Title: Plasma primary metabolites in NOD mice that progressed to type 1 diabetes compared with normoglycemic NOD mice

Non-obese diabetic (NOD) mice develop autoimmune type 1 diabetes, in which T cells destroy the pancreatic beta cells, but only some animals progress to overt disease. Mice were classed at sacrifice as diabetic (fasting blood glucose of at least 250 mg/dL after four hours) or non-diabetic, and their plasma was profiled by GC-TOF mass spectrometry. Diabetic and non-diabetic animals are of the same strain, so the comparison contrasts the outcome of disease rather than genetic background.

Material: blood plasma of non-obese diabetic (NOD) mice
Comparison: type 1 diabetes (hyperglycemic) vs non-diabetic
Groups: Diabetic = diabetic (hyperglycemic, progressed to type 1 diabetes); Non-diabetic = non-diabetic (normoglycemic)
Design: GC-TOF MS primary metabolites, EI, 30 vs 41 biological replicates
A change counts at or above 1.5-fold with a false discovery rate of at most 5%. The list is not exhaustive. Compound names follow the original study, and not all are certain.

Of 175 compounds compared, 17 were higher and 13 lower in “Diabetic” than in “Non-diabetic”.

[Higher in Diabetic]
Sorbitol  2.7-fold, q=1e-06
Glucuronic acid  2.2-fold, q=2e-05
Galactonic acid  2.1-fold, q=0.004
Fucose  2.1-fold, q=1e-07
Ribose  2.1-fold, q=0.0003
Maltose  2.1-fold, q=5e-05
2-Hydroxy-2-methylbutanoic acid  2.1-fold, q=9e-08
Pseudouridine  2-fold, q=6e-06
Pantothenic acid  1.8-fold, q=0.0008
Ribonic acid  1.7-fold, q=4e-06
Gluconic acid lactone  1.7-fold, q=2e-05
Lactobionic acid  1.7-fold, q=7e-06
Glucose 1-phosphate  1.7-fold, q=4e-06
3,6-Anhydrogalactose  1.6-fold, q=1e-07
Glucose  1.6-fold, q=0.0001
Nicotinic acid  1.6-fold, q=0.03
Erythritol  1.5-fold, q=0.002

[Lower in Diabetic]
1,5-Anhydroglucitol  14-fold, q=3e-16
5-Methoxytryptamine  2.7-fold, q=0.002
Threonic acid  2.6-fold, q=2e-07
Creatinine  2.4-fold, q=2e-05
Tryptophan  2.3-fold, q=0.002
Palmitoleic acid  2.1-fold, q=0.002
Taurine  1.9-fold, q=0.002
AMP  1.9-fold, q=0.005
Arachidonic acid  1.8-fold, q=9e-05
Glycerol 3-phosphate  1.8-fold, q=2e-05
Methionine  1.8-fold, q=0.0001
2-Aminoadipic acid  1.6-fold, q=5e-05
Cysteine  1.6-fold, q=0.0002

1,5-Anhydroglucitol falls most sharply. This is a known marker of hyperglycemia, because glucose spilling into the urine blocks its reabsorption in the kidney. Sorbitol, the product of the polyol pathway that is driven by excess glucose, rises along with glucose itself and several other sugars and sugar acids.